== Brassica oleracea A0A0D3BDH4 (aconitate hydratase) ==

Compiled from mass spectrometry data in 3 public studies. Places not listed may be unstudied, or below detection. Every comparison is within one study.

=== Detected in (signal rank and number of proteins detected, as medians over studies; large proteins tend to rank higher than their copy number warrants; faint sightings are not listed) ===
- fermented cabbage (microbial community with Brassica oleracea)  no. 350 of 1000 (1 study)
- leaf  no. 2600 of 5200 (1 study)

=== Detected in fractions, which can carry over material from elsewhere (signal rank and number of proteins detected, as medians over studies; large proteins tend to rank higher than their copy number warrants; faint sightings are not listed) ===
- apoplast, extracellular vesicles  no. 140 of 890 (1 study)